Surface (10 m) suspended particles at a coastal station in the eastern tropical North Pacific, small-molecule panel

Particles from 10 m depth at a coastal station in the eastern tropical North Pacific were collected by filtering seawater through 0.2 µm membranes and extracted for small metabolites. The oxygen deficient zone at this site lies well below the surface, so this sample comes from the oxygenated, sunlit layer. A targeted reversed-phase LC-MS panel measured a small set of amino acids, nucleoside derivatives and nitrogenous compounds.

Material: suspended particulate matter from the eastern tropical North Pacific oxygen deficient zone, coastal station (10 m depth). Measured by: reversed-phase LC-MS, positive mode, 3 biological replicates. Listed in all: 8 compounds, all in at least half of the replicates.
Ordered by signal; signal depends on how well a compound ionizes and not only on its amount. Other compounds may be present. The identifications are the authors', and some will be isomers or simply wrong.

Phenylalanine; Choline; Methylthioadenosine; Tryptophan; Xanthine; CAR 4:0; Pyridoxamine; Agmatine.

Phenylalanine and choline give similar, dominant signals, and methylthioadenosine, a by-product of S-adenosylmethionine use in polyamine synthesis, is also prominent.